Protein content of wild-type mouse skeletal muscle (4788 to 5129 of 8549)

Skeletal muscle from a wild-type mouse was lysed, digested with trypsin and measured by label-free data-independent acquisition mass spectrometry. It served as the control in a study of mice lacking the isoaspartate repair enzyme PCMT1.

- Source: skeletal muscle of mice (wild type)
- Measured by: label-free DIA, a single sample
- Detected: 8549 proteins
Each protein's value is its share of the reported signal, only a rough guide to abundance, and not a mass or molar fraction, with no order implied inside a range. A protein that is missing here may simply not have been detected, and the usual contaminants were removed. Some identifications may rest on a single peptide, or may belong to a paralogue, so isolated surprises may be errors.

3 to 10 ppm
{"gene": "Abcb6", "protein_name": "ATP-binding cassette sub-family B member 6"}
{"gene": "Abhd3", "protein_name": "Phospholipase ABHD3"}
{"gene": "Acap2", "protein_name": "Arf-GAP with coiled-coil, ANK repeat and PH domain-containing protein 2"}
{"gene": "Acbd6", "protein_name": "Acyl-CoA-binding domain-containing protein 6"}
{"gene": "Acot8", "protein_name": "Acyl-coenzyme A thioesterase 8"}
{"gene": "Adgrf5", "protein_name": "Adhesion G protein-coupled receptor F5"}
{"gene": "Agpat2", "protein_name": "1-acyl-sn-glycerol-3-phosphate acyltransferase beta"}
{"gene": "Agrn", "protein_name": "Agrin"}
{"gene": "Aif1l", "protein_name": "Allograft inflammatory factor 1-like"}
{"gene": "Akap9", "protein_name": "A-kinase anchor protein 9"}
{"gene": "Als2cl", "protein_name": "ALS2 C-terminal-like protein"}
{"gene": "Amot", "protein_name": "Angiomotin"}
{"gene": "Angel2", "protein_name": "Protein angel homolog 2"}
{"gene": "Ap4e1", "protein_name": "AP-4 complex subunit epsilon-1"}
{"gene": "Appbp2", "protein_name": "Amyloid protein-binding protein 2"}
{"gene": "Arfgef2", "protein_name": "Brefeldin A-inhibited guanine nucleotide-exchange protein 2"}
{"gene": "Arglu1", "protein_name": "Arginine and glutamate-rich protein 1"}
{"gene": "Arl5a", "protein_name": "ADP-ribosylation factor-like protein 5A"}
{"gene": "Arpc5", "protein_name": "Actin-related protein 2/3 complex subunit 5"}
{"gene": "Arsa", "protein_name": "Arylsulfatase A"}
{"gene": "Asb6", "protein_name": "Ankyrin repeat and SOCS box protein 6"}
{"gene": "Ash2l", "protein_name": "Set1/Ash2 histone methyltransferase complex subunit ASH2"}
{"gene": "Atg16l1", "protein_name": "Autophagy-related protein 16-1"}
{"gene": "Atp2c1", "protein_name": "Calcium-transporting ATPase type 2C member 1"}
{"gene": "Atp6v0a2", "protein_name": "V-type proton ATPase 116 kDa subunit a 2"}
{"gene": "Atp8a1", "protein_name": "Phospholipid-transporting ATPase IA"}
{"gene": "Atxn7l3b", "protein_name": "Ataxin-7-like protein 3B"}
{"gene": "B3glct", "protein_name": "Beta-1,3-glucosyltransferase"}
{"gene": "Bccip", "protein_name": "BRCA2 and CDKN1A-interacting protein"}
{"gene": "Bcl2l2", "protein_name": "Bcl-2-like protein 2"}
{"gene": "Bcor", "protein_name": "BCL-6 corepressor"}
{"gene": "Blzf1", "protein_name": "Golgin-45"}
{"gene": "Bnip2", "protein_name": "BCL2/adenovirus E1B 19 kDa protein-interacting protein 2"}
{"gene": "Brcc3dc", "protein_name": "Lys-63-specific deubiquitinase BRCC36-like"}
{"gene": "Brd3", "protein_name": "Bromodomain-containing protein 3"}
{"gene": "Bsdc1", "protein_name": "BSD domain-containing protein 1"}
{"gene": "C19orf25", "protein_name": "UPF0449 protein C19orf25 homolog"}
{"gene": "C1orf198", "protein_name": "Uncharacterized protein C1orf198 homolog"}
{"gene": "C7orf25", "protein_name": "UPF0415 protein C7orf25 homolog"}
{"gene": "Ca1", "protein_name": "Carbonic anhydrase 1"}
{"gene": "Cacna2d2", "protein_name": "Voltage-dependent calcium channel subunit alpha-2/delta-2"}
{"gene": "Cadm1", "protein_name": "Cell adhesion molecule 1"}
{"gene": "Cant1", "protein_name": "Soluble calcium-activated nucleotidase 1"}
{"gene": "Carmil2", "protein_name": "Capping protein, Arp2/3 and myosin-I linker protein 2"}
{"gene": "Cbl", "protein_name": "E3 ubiquitin-protein ligase CBL"}
{"gene": "Ccdc102a", "protein_name": "Coiled-coil domain-containing protein 102A"}
{"gene": "Ccdc22", "protein_name": "Coiled-coil domain-containing protein 22"}
{"gene": "Cd38", "protein_name": "ADP-ribosyl cyclase/cyclic ADP-ribose hydrolase 1"}
{"gene": "Cd68", "protein_name": "Macrosialin"}
{"gene": "Cdc42ep1", "protein_name": "Cdc42 effector protein 1"}
{"gene": "Cdip1", "protein_name": "Cell death-inducing p53-target protein 1"}
{"gene": "Cdk2", "protein_name": "Cyclin-dependent kinase 2"}
{"gene": "Cdkn2aip", "protein_name": "CDKN2A-interacting protein"}
{"gene": "Cfap20", "protein_name": "Cilia- and flagella-associated protein 20"}
{"gene": "Cfap298", "protein_name": "Cilia- and flagella-associated protein 298"}
{"gene": "Chac2", "protein_name": "Putative glutathione-specific gamma-glutamylcyclotransferase 2"}
{"gene": "Chchd7", "protein_name": "Coiled-coil-helix-coiled-coil-helix domain-containing protein 7"}
{"gene": "Chmp2a", "protein_name": "Charged multivesicular body protein 2a"}
{"gene": "Chmp7", "protein_name": "Charged multivesicular body protein 7"}
{"gene": "Chrnb1", "protein_name": "Acetylcholine receptor subunit beta"}
{"gene": "Chrne", "protein_name": "Acetylcholine receptor subunit epsilon"}
{"gene": "Ciao1", "protein_name": "Probable cytosolic iron-sulfur protein assembly protein CIAO1"}
{"gene": "Cisd3", "protein_name": "CDGSH iron-sulfur domain-containing protein 3, mitochondrial"}
{"gene": "Clcn3", "protein_name": "H(+)/Cl(-) exchange transporter 3"}
{"gene": "Clcn4", "protein_name": "H(+)/Cl(-) exchange transporter 4"}
{"gene": "Cmtm3", "protein_name": "CKLF-like MARVEL transmembrane domain-containing protein 3"}
{"gene": "Cnot11", "protein_name": "CCR4-NOT transcription complex subunit 11"}
{"gene": "Cog5", "protein_name": "Conserved oligomeric Golgi complex subunit 5"}
{"gene": "Commd8", "protein_name": "COMM domain-containing protein 8"}
{"gene": "Cpn1", "protein_name": "Carboxypeptidase N catalytic chain"}
{"gene": "Creld2", "protein_name": "Protein disulfide isomerase Creld2"}
{"gene": "Crppa", "protein_name": "D-ribitol-5-phosphate cytidylyltransferase"}
{"gene": "Csf1r", "protein_name": "Macrophage colony-stimulating factor 1 receptor"}
{"gene": "Ctdsp1", "protein_name": "Carboxy-terminal domain RNA polymerase II polypeptide A small phosphatase 1"}
{"gene": "CXorf38", "protein_name": "Uncharacterized protein CXorf38 homolog"}
{"gene": "Cyp27a1", "protein_name": "Sterol 26-hydroxylase, mitochondrial"}
{"gene": "Dap", "protein_name": "Death-associated protein 1"}
{"gene": "Dbn1", "protein_name": "Drebrin"}
{"gene": "Diaph2", "protein_name": "Protein diaphanous homolog 2"}
{"gene": "Dnajb14", "protein_name": "DnaJ homolog subfamily B member 14"}
{"gene": "Dnajc10", "protein_name": "DnaJ homolog subfamily C member 10"}
{"gene": "Dnmt1", "protein_name": "DNA (cytosine-5)-methyltransferase 1"}
{"gene": "Dnph1", "protein_name": "5-hydroxymethyl-dUMP N-hydrolase"}
{"gene": "Dock9", "protein_name": "Dedicator of cytokinesis protein 9"}
{"gene": "Dolk", "protein_name": "Dolichol kinase"}
{"gene": "Dop1b", "protein_name": "Protein DOP1B"}
{"gene": "Ecscr", "protein_name": "Endothelial cell-specific chemotaxis regulator"}
{"gene": "Edem1", "protein_name": "ER degradation-enhancing alpha-mannosidase-like protein 1"}
{"gene": "Efr3a", "protein_name": "Protein EFR3 homolog A"}
{"gene": "Eipr1", "protein_name": "EARP and GARP complex-interacting protein 1"}
{"gene": "Enah", "protein_name": "Protein enabled homolog"}
{"gene": "Entpd1", "protein_name": "Ectonucleoside triphosphate diphosphohydrolase 1"}
{"gene": "Epn1", "protein_name": "Epsin-1"}
{"gene": "Eps8", "protein_name": "Epidermal growth factor receptor kinase substrate 8"}
{"gene": "Erg", "protein_name": "Transcriptional regulator ERG"}
{"gene": "Evl", "protein_name": "Ena/VASP-like protein"}
{"gene": "Exoc6", "protein_name": "Exocyst complex component 6"}
{"gene": "Exosc6", "protein_name": "Exosome complex component MTR3"}
{"gene": "Extl2", "protein_name": "Exostosin-like 2"}
{"gene": "F13b", "protein_name": "Coagulation factor XIII B chain"}
{"gene": "Fam111a", "protein_name": "Serine protease FAM111A"}
{"gene": "Fars2", "protein_name": "Phenylalanine--tRNA ligase, mitochondrial"}
{"gene": "Fbn2", "protein_name": "Fibrillin-2"}
{"gene": "Fcer1g", "protein_name": "High affinity immunoglobulin epsilon receptor subunit gamma"}
{"gene": "Foxk1", "protein_name": "Forkhead box protein K1"}
{"gene": "Fuca1", "protein_name": "Tissue alpha-L-fucosidase"}
{"gene": "Gde1", "protein_name": "Glycerophosphodiester phosphodiesterase 1"}
{"gene": "Gdpgp1", "protein_name": "GDP-D-glucose phosphorylase 1"}
{"gene": "Ghdc", "protein_name": "GH3 domain-containing protein"}
{"gene": "Gigyf2", "protein_name": "GRB10-interacting GYF protein 2"}
{"gene": "Glb1", "protein_name": "Beta-galactosidase"}
{"gene": "Glb1l", "protein_name": "Beta-galactosidase-1-like protein"}
{"gene": "Glt8d1", "protein_name": "Glycosyltransferase 8 domain-containing protein 1"}
{"gene": "Gmds", "protein_name": "GDP-mannose 4,6 dehydratase"}
{"gene": "Gnb3", "protein_name": "Guanine nucleotide-binding protein G(I)/G(S)/G(T) subunit beta-3"}
{"gene": "Gng2", "protein_name": "Guanine nucleotide-binding protein G(I)/G(S)/G(O) subunit gamma-2"}
{"gene": "Gnl1", "protein_name": "Guanine nucleotide-binding protein-like 1"}
{"gene": "Grb14", "protein_name": "Growth factor receptor-bound protein 14"}
{"gene": "Gripap1", "protein_name": "GRIP1-associated protein 1"}
{"gene": "Grk5", "protein_name": "G protein-coupled receptor kinase 5"}
{"gene": "Gss", "protein_name": "Glutathione synthetase"}
{"gene": "Gtpbp8", "protein_name": "GTP-binding protein 8"}
{"gene": "H2-Q7", "protein_name": "H-2 class I histocompatibility antigen, Q7 alpha chain"}
{"gene": "Hdac6", "protein_name": "Protein deacetylase HDAC6"}
{"gene": "Hemk1", "protein_name": "MTRF1L release factor glutamine methyltransferase"}
{"gene": "Herc2", "protein_name": "E3 ubiquitin-protein ligase HERC2"}
{"gene": "Hexd", "protein_name": "Hexosaminidase D"}
{"gene": "Hip1r", "protein_name": "Huntingtin-interacting protein 1-related protein"}
{"gene": "Hmg20a", "protein_name": "High mobility group protein 20A"}
{"gene": "Homer3", "protein_name": "Homer protein homolog 3"}
{"gene": "Hpdl", "protein_name": "4-hydroxyphenylpyruvate dioxygenase-like protein"}
{"gene": "Hsd3b7", "protein_name": "3 beta-hydroxysteroid dehydrogenase type 7"}
{"gene": "Hspa4l", "protein_name": "Heat shock 70 kDa protein 4L"}
{"gene": "Ifi203", "protein_name": "Interferon-activable protein 203"}
{"gene": "Ift25", "protein_name": "Intraflagellar transport protein 25 homolog"}
{"gene": "Igf1", "protein_name": "Insulin-like growth factor 1"}
{"gene": "Ipo8", "protein_name": "Importin-8"}
{"gene": "Iqcj-Schip1/Schip1", "protein_name": "IQCJ-SCHIP1 readthrough transcript protein"}
{"gene": "Iqgap2", "protein_name": "Ras GTPase-activating-like protein IQGAP2"}
{"gene": "Irf2bp1", "protein_name": "Interferon regulatory factor 2-binding protein 1"}
{"gene": "Isg20", "protein_name": "Interferon-stimulated gene 20 kDa protein"}
{"gene": "Jak2", "protein_name": "Tyrosine-protein kinase JAK2"}
{"gene": "Jcad", "protein_name": "Junctional cadherin 5-associated protein"}
{"gene": "Kansl3", "protein_name": "KAT8 regulatory NSL complex subunit 3"}
{"gene": "Kctd15", "protein_name": "BTB/POZ domain-containing protein KCTD15"}
{"gene": "Kdm4b", "protein_name": "Lysine-specific demethylase 4B"}
{"gene": "Khk", "protein_name": "Ketohexokinase"}
{"gene": "Kiaa0513", "protein_name": "Uncharacterized protein KIAA0513"}
{"gene": "Kif2a", "protein_name": "Kinesin-like protein KIF2A"}
{"gene": "Kif5a", "protein_name": "Kinesin heavy chain isoform 5A"}
{"gene": "Kifbp", "protein_name": "KIF-binding protein"}
{"gene": "Klhl22", "protein_name": "Kelch-like protein 22"}
{"gene": "Klkb1", "protein_name": "Plasma kallikrein"}
{"gene": "Larp4", "protein_name": "La-related protein 4"}
{"gene": "Lmf2", "protein_name": "Lipase maturation factor 2"}
{"gene": "Lmod1", "protein_name": "Leiomodin-1"}
{"gene": "Lmod2", "protein_name": "Leiomodin-2"}
{"gene": "Lonp2", "protein_name": "Lon protease homolog 2, peroxisomal"}
{"gene": "Lrch2", "protein_name": "Leucine-rich repeat and calponin homology domain-containing protein 2"}
{"gene": "Lrp4", "protein_name": "Low-density lipoprotein receptor-related protein 4"}
{"gene": "Lrrc14b", "protein_name": "Leucine-rich repeat-containing protein 14B"}
{"gene": "Lrrc30", "protein_name": "Leucine-rich repeat-containing protein 30"}
{"gene": "Lrrc8c", "protein_name": "Volume-regulated anion channel subunit LRRC8C"}
{"gene": "Luc7l3", "protein_name": "Luc7-like protein 3"}
{"gene": "Ly75", "protein_name": "Lymphocyte antigen 75"}
{"gene": "Map6", "protein_name": "Microtubule-associated protein 6"}
{"gene": "Map7d1", "protein_name": "MAP7 domain-containing protein 1"}
{"gene": "Mcmbp", "protein_name": "Mini-chromosome maintenance complex-binding protein"}
{"gene": "Meak7", "protein_name": "MTOR-associated protein MEAK7"}
{"gene": "Med14", "protein_name": "Mediator of RNA polymerase II transcription subunit 14"}
{"gene": "Mef2d", "protein_name": "Myocyte-specific enhancer factor 2D"}
{"gene": "Metap1d", "protein_name": "Methionine aminopeptidase 1D, mitochondrial"}
{"gene": "Mettl1", "protein_name": "tRNA (guanine-N(7)-)-methyltransferase"}
{"gene": "Mios", "protein_name": "GATOR2 complex protein MIOS"}
{"gene": "Mknk1", "protein_name": "MAP kinase-interacting serine/threonine-protein kinase 1"}
{"gene": "Mme", "protein_name": "Neprilysin"}
{"gene": "Mrpl30", "protein_name": "Large ribosomal subunit protein uL30m"}
{"gene": "Myo6", "protein_name": "Unconventional myosin-VI"}
{"gene": "Myo9a", "protein_name": "Unconventional myosin-IXa"}
{"gene": "Narf", "protein_name": "Nuclear prelamin A recognition factor"}
{"gene": "Ncdn", "protein_name": "Neurochondrin"}
{"gene": "Ncs1", "protein_name": "Neuronal calcium sensor 1"}
{"gene": "Nek6", "protein_name": "Serine/threonine-protein kinase Nek6"}
{"gene": "Nelfcd", "protein_name": "Negative elongation factor D"}
{"gene": "Nfya", "protein_name": "Nuclear transcription factor Y subunit alpha"}
{"gene": "Nfyc", "protein_name": "Nuclear transcription factor Y subunit gamma"}
{"gene": "Nol12", "protein_name": "Nucleolar protein 12"}
{"gene": "Nol6", "protein_name": "Nucleolar protein 6"}
{"gene": "Nol9", "protein_name": "Polynucleotide 5'-hydroxyl-kinase NOL9"}
{"gene": "Nop10", "protein_name": "H/ACA ribonucleoprotein complex subunit 3"}
{"gene": "Nr2c2ap", "protein_name": "Nuclear receptor 2C2-associated protein"}
{"gene": "Nrm", "protein_name": "Nurim"}
{"gene": "Ntaq1", "protein_name": "Protein N-terminal glutamine amidohydrolase"}
{"gene": "Nup188", "protein_name": "Nucleoporin NUP188"}
{"gene": "Ormdl3", "protein_name": "ORM1-like protein 3"}
{"gene": "Os9", "protein_name": "Protein OS-9"}
{"gene": "Osbpl2", "protein_name": "Oxysterol-binding protein-related protein 2"}
{"gene": "Osgepl1", "protein_name": "tRNA N6-adenosine threonylcarbamoyltransferase, mitochondrial"}
{"gene": "Otud7b", "protein_name": "OTU domain-containing protein 7B"}
{"gene": "Padi4", "protein_name": "Protein-arginine deiminase type-4"}
{"gene": "Pak1ip1", "protein_name": "p21-activated protein kinase-interacting protein 1"}
{"gene": "Parp4", "protein_name": "Protein mono-ADP-ribosyltransferase PARP4"}
{"gene": "Pdcd11", "protein_name": "Protein RRP5 homolog"}
{"gene": "Pdrg1", "protein_name": "p53 and DNA damage-regulated protein 1"}
{"gene": "Pex3", "protein_name": "Peroxisomal biogenesis factor 3"}
{"gene": "Pglyrp1", "protein_name": "Peptidoglycan recognition protein 1"}
{"gene": "Pgpep1", "protein_name": "Pyroglutamyl-peptidase 1"}
{"gene": "Phyh", "protein_name": "Phytanoyl-CoA dioxygenase, peroxisomal"}
{"gene": "Pisd", "protein_name": "Phosphatidylserine decarboxylase proenzyme, mitochondrial"}
{"gene": "Pitpnc1", "protein_name": "Cytoplasmic phosphatidylinositol transfer protein 1"}
{"gene": "Pla2g12a", "protein_name": "Group XIIA secretory phospholipase A2"}
{"gene": "Pla2g15", "protein_name": "Lysosomal phospholipase A and acyltransferase"}
{"gene": "Pla2g4e", "protein_name": "Cytosolic phospholipase A2 epsilon"}
{"gene": "Plcl2", "protein_name": "Inactive phospholipase C-like protein 2"}
{"gene": "Plek", "protein_name": "Pleckstrin"}
{"gene": "Pomt1", "protein_name": "Protein O-mannosyl-transferase 1"}
{"gene": "Ppfibp2", "protein_name": "Liprin-beta-2"}
{"gene": "Ppp1r12c", "protein_name": "Protein phosphatase 1 regulatory subunit 12C"}
{"gene": "Ppp1r3c", "protein_name": "Protein phosphatase 1 regulatory subunit 3C"}
{"gene": "Ppp2r1b", "protein_name": "Serine/threonine-protein phosphatase 2A 65 kDa regulatory subunit A beta isoform"}
{"gene": "Pqbp1", "protein_name": "Polyglutamine-binding protein 1"}
{"gene": "Praf2", "protein_name": "PRA1 family protein 2"}
{"gene": "Prex1", "protein_name": "Phosphatidylinositol 3,4,5-trisphosphate-dependent Rac exchanger 1 protein"}
{"gene": "Prmt7", "protein_name": "Protein arginine N-methyltransferase 7"}
{"gene": "Prnd", "protein_name": "Prion-like protein doppel"}
{"gene": "Prnp", "protein_name": "Major prion protein"}
{"gene": "Ptges", "protein_name": "Prostaglandin E synthase"}
{"gene": "Ptpn2", "protein_name": "Tyrosine-protein phosphatase non-receptor type 2"}
{"gene": "Ptpra", "protein_name": "Receptor-type tyrosine-protein phosphatase alpha"}
{"gene": "Ptpre", "protein_name": "Receptor-type tyrosine-protein phosphatase epsilon"}
{"gene": "Ptprf", "protein_name": "Receptor-type tyrosine-protein phosphatase F"}
{"gene": "Ptprm", "protein_name": "Receptor-type tyrosine-protein phosphatase mu"}
{"gene": "Pum2", "protein_name": "Pumilio homolog 2"}
{"gene": "Qprt", "protein_name": "Nicotinate-nucleotide pyrophosphorylase [carboxylating]"}
{"gene": "Rab23", "protein_name": "Ras-related protein Rab-23"}
{"gene": "Rab27a", "protein_name": "Ras-related protein Rab-27A"}
{"gene": "Rabif", "protein_name": "Guanine nucleotide exchange factor MSS4"}
{"gene": "Rabl6", "protein_name": "Rab-like protein 6"}
{"gene": "Ralgps2", "protein_name": "Ras-specific guanine nucleotide-releasing factor RalGPS2"}
{"gene": "Ranbp10", "protein_name": "Ran-binding protein 10"}
{"gene": "Rasal3", "protein_name": "RAS protein activator like-3"}
{"gene": "Rassf2", "protein_name": "Ras association domain-containing protein 2"}
{"gene": "Raver1", "protein_name": "Ribonucleoprotein PTB-binding 1"}
{"gene": "Rbfox2", "protein_name": "RNA binding protein fox-1 homolog 2"}
{"gene": "Rbm22", "protein_name": "Pre-mRNA-splicing factor RBM22"}
{"gene": "Rbm42", "protein_name": "RNA-binding protein 42"}
{"gene": "Rcbtb2", "protein_name": "RCC1 and BTB domain-containing protein 2"}
{"gene": "Rdh11", "protein_name": "Retinol dehydrogenase 11"}
{"gene": "Reep6", "protein_name": "Receptor expression-enhancing protein 6"}
{"gene": "Retreg3", "protein_name": "Reticulophagy regulator 3"}
{"gene": "Rgl2", "protein_name": "Ral guanine nucleotide dissociation stimulator-like 2"}
{"gene": "Riox2", "protein_name": "Ribosomal oxygenase 2"}
{"gene": "Rnf149", "protein_name": "E3 ubiquitin-protein ligase RNF149"}
{"gene": "Rnf2", "protein_name": "E3 ubiquitin-protein ligase RING2"}
{"gene": "Rnf213", "protein_name": "E3 ubiquitin-protein ligase RNF213"}
{"gene": "Rnf214", "protein_name": "RING finger protein 214"}
{"gene": "Rock1", "protein_name": "Rho-associated protein kinase 1"}
{"gene": "Rpf2", "protein_name": "Ribosome production factor 2 homolog"}
{"gene": "Rpp38", "protein_name": "Ribonuclease P protein subunit p38"}
{"gene": "Rps6ka5", "protein_name": "Ribosomal protein S6 kinase alpha-5"}
{"gene": "Rrp12", "protein_name": "RRP12-like protein"}
{"gene": "Rrp8", "protein_name": "Ribosomal RNA-processing protein 8"}
{"gene": "Rrp9", "protein_name": "U3 small nucleolar RNA-interacting protein 2"}
{"gene": "Rusf1", "protein_name": "RUS family member 1"}
{"gene": "Saal1", "protein_name": "Protein SAAL1"}
{"gene": "Sdhaf4", "protein_name": "Succinate dehydrogenase assembly factor 4, mitochondrial"}
{"gene": "Sec63", "protein_name": "Translocation protein SEC63 homolog"}
{"gene": "Selenoi", "protein_name": "Ethanolaminephosphotransferase 1"}
{"gene": "Selenom", "protein_name": "Selenoprotein M"}
{"gene": "Sergef", "protein_name": "Secretion-regulating guanine nucleotide exchange factor"}
{"gene": "Sfn", "protein_name": "14-3-3 protein sigma"}
{"gene": "Shank3", "protein_name": "SH3 and multiple ankyrin repeat domains protein 3"}
{"gene": "Shfl", "protein_name": "Shiftless antiviral inhibitor of ribosomal frameshifting protein homolog"}
{"gene": "Sik3", "protein_name": "Serine/threonine-protein kinase SIK3"}
{"gene": "Skt", "protein_name": "Sickle tail protein"}
{"gene": "Slc25a15", "protein_name": "Mitochondrial ornithine transporter 1"}
{"gene": "Slc26a6", "protein_name": "Solute carrier family 26 member 6"}
{"gene": "Slc43a1", "protein_name": "Large neutral amino acids transporter small subunit 3"}
{"gene": "Sltm", "protein_name": "SAFB-like transcription modulator"}
{"gene": "Smad5", "protein_name": "Mothers against decapentaplegic homolog 5"}
{"gene": "Smap2", "protein_name": "Stromal membrane-associated protein 2"}
{"gene": "Smarca2", "protein_name": "SWI/SNF-related matrix-associated actin-dependent regulator of chromatin subfamily A member 2"}
{"gene": "Smim13", "protein_name": "Small integral membrane protein 13"}
{"gene": "Sp110", "protein_name": "Sp110 nuclear body protein"}
{"gene": "Spns1", "protein_name": "Protein spinster homolog 1"}
{"gene": "Spryd7", "protein_name": "SPRY domain-containing protein 7"}
{"gene": "Srsf10", "protein_name": "Serine/arginine-rich splicing factor 10"}
{"gene": "Stard10", "protein_name": "START domain-containing protein 10"}
{"gene": "Stat5a", "protein_name": "Signal transducer and activator of transcription 5A"}
{"gene": "Stfa1", "protein_name": "Stefin-1"}
{"gene": "Supt20h", "protein_name": "Transcription factor SPT20 homolog"}
{"gene": "Tab1", "protein_name": "TGF-beta-activated kinase 1 and MAP3K7-binding protein 1"}
{"gene": "Tbc1d9b", "protein_name": "TBC1 domain family member 9B"}
{"gene": "Tead3", "protein_name": "Transcriptional enhancer factor TEF-5"}
{"gene": "Tecpr1", "protein_name": "Tectonin beta-propeller repeat-containing protein 1"}
{"gene": "Ten1", "protein_name": "CST complex subunit TEN1"}
{"gene": "Tex30", "protein_name": "Testis-expressed protein 30"}
{"gene": "Thbs2", "protein_name": "Thrombospondin-2"}
{"gene": "Thnsl2", "protein_name": "Threonine synthase-like 2"}
{"gene": "Timm10b", "protein_name": "Mitochondrial import inner membrane translocase subunit Tim10 B"}
{"gene": "Tle1", "protein_name": "Transducin-like enhancer protein 1"}
{"gene": "Tmcc2", "protein_name": "Transmembrane and coiled-coil domains protein 2"}
{"gene": "Tmem222", "protein_name": "Transmembrane protein 222"}
{"gene": "Tmub1", "protein_name": "Transmembrane and ubiquitin-like domain-containing protein 1"}
{"gene": "Tnfaip2", "protein_name": "Tumor necrosis factor alpha-induced protein 2"}
{"gene": "Tnip1", "protein_name": "TNFAIP3-interacting protein 1"}
{"gene": "Tnrc6b", "protein_name": "Trinucleotide repeat-containing gene 6B protein"}
{"gene": "Tnrc6c", "protein_name": "Trinucleotide repeat-containing gene 6C protein"}
{"gene": "Tom1l1", "protein_name": "TOM1-like protein 1"}
{"gene": "Tor3a", "protein_name": "Torsin-3A"}
{"gene": "Tp53rkb", "protein_name": "EKC/KEOPS complex subunit Tp53rkb"}
{"gene": "Tpd52l1", "protein_name": "Tumor protein D53"}
{"gene": "Tra2a", "protein_name": "Transformer-2 protein homolog alpha"}
{"gene": "Trabd", "protein_name": "TraB domain-containing protein"}
{"gene": "Trim26", "protein_name": "Tripartite motif-containing protein 26"}
{"gene": "Trio", "protein_name": "Triple functional domain protein"}
{"gene": "Trip6", "protein_name": "Thyroid receptor-interacting protein 6"}
{"gene": "Trmt5", "protein_name": "tRNA (guanine(37)-N(1))-methyltransferase"}
{"gene": "Trrap", "protein_name": "Transformation/transcription domain-associated protein"}
{"gene": "Tubb3", "protein_name": "Tubulin beta-3 chain"}
{"gene": "Ube2b", "protein_name": "Ubiquitin-conjugating enzyme E2 B"}
{"gene": "Ube2c", "protein_name": "Ubiquitin-conjugating enzyme E2 C"}
{"gene": "Ubl3", "protein_name": "Ubiquitin-like protein 3"}
{"gene": "Uck2", "protein_name": "Uridine-cytidine kinase 2"}
{"gene": "Unc119b", "protein_name": "Protein unc-119 homolog B"}
{"gene": "Usp39", "protein_name": "Ubiquitin carboxyl-terminal hydrolase 39"}
{"gene": "Utp14b", "protein_name": "U3 small nucleolar RNA-associated protein 14 homolog B"}
{"gene": "Utp15", "protein_name": "U3 small nucleolar RNA-associated protein 15 homolog"}
{"gene": "Utp18", "protein_name": "U3 small nucleolar RNA-associated protein 18 homolog"}
{"gene": "Vars2", "protein_name": "Valine--tRNA ligase, mitochondrial"}
{"gene": "Vat1l", "protein_name": "Synaptic vesicle membrane protein VAT-1 homolog-like"}
{"gene": "Vwa1", "protein_name": "von Willebrand factor A domain-containing protein 1"}
{"gene": "Wdfy2", "protein_name": "WD repeat and FYVE domain-containing protein 2"}
{"gene": "Wdr37", "protein_name": "WD repeat-containing protein 37"}
{"gene": "Wdsub1", "protein_name": "WD repeat, SAM and U-box domain-containing protein 1"}
{"gene": "Wls", "protein_name": "Protein wntless homolog"}
{"gene": "Yeats4", "protein_name": "YEATS domain-containing protein 4"}
{"gene": "Yipf3", "protein_name": "Protein YIPF3"}
{"gene": "Zfyve1", "protein_name": "Zinc finger FYVE domain-containing protein 1"}
{"gene": "Znf326", "protein_name": "DBIRD complex subunit ZNF326"}
{"gene": "Znfx1", "protein_name": "NFX1-type zinc finger-containing protein 1"}
{"gene": "Zranb2", "protein_name": "Zinc finger Ran-binding domain-containing protein 2"}